**Zdhhc19 Palmitoyltransferase ZDHHC19 in Mus musculus [Q810M5]**

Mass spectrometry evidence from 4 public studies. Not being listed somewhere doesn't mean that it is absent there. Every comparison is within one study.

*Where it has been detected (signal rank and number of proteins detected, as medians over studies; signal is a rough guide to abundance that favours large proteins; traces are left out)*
testis: #4600 of 8400 (1 study)

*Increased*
round spermatids vs late diplotene spermatocytes [sorted male germ cells from mouse testis]: quantified only in Round spermatids (n=3)

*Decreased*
Mov10l1 conditional knockout vs littermate control [testes of adult mice]: quantified only in Control (n=5)
NHWD870 (4 mg/kg, 3 weeks) vs untreated [testis of six-week-old male C57 mice]: 1.4x (n=3)